# Amuc_1759 (Peptidase M20), Akkermansia muciniphila

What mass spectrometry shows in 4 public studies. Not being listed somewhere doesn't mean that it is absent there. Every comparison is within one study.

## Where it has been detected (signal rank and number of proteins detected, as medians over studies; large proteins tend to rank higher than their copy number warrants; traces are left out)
  cultured cells	#300 of 950 (2 studies, 240 to 370)
  feces (Mus musculus with Bacteroides caecimuris with Akkermansia muciniphila)	#1300 of 3900 (1 study)

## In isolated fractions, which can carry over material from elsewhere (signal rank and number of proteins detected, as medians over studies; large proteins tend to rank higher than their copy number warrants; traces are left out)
  cultured cells, EV-free supernatant	#120 of 1000 (1 study)

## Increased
  added Akkermansia muciniphila vs Bacteroides caecimuris alone, in control mice, in feces of gnotobiotic mice colonized with Bacteroides caecimuris: quantified only in wild type, +Akkermansia (n=6)

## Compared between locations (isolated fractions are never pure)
  extracellular vesicles vs EV-free supernatant, in secreted fractions of Akkermansia muciniphila culture medium: 250-fold lower (n=3)